== LOC100788996 – KOW domain-containing protein in Glycine max ==

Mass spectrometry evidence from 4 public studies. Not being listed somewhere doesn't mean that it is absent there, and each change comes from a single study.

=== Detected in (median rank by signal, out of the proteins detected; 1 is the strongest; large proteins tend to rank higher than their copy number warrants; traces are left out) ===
• radicle  rank 230 of 3100 (1 study)
• seed  rank 360 of 3500 (1 study)
• leaf  rank 790 of 7200 (1 study)
• root  rank 720 of 5500 (1 study)